# Xenopus tropicalis tars1, threonine--tRNA ligase [F6SGS0]

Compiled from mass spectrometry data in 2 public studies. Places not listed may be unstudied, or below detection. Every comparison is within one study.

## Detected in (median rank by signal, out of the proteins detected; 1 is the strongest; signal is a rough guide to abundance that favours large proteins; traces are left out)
- toe tip with claw — #570 of 2100 (1 study)
- back skin — #1200 of 2100 (1 study)
- toe tip — #1400 of 2300 (1 study)

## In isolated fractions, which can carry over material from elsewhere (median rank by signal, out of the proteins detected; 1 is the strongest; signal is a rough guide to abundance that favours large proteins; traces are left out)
- skin, stratum corneum — #320 of 1200 (1 study)

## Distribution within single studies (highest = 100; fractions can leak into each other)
- toe tip with claw 100, back skin 20, toe tip 11

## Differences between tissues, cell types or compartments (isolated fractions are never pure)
- clawed inner toe tips vs back skin, in Xenopus tropicalis: 4.9× higher (n=3)